**PA1054 – Probable NADH dehydrogenase in Pseudomonas aeruginosa**

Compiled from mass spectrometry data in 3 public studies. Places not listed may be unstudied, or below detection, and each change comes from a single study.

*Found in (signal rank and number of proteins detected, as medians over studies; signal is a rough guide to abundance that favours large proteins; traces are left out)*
cultured cells (Pseudomonas aeruginosa with Pseudomonas phage WCHPA-P1) [rank 2300 of 3400 (1 study)]
cultured cells [rank 2800 of 4100 (1 study)]

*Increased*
carbenicillin (4 h) vs untreated 4 h control, in Pseudomonas aeruginosa clinical isolate LESB58 grown in cation-adjusted Mueller-Hinton broth: 1.5× (n=4)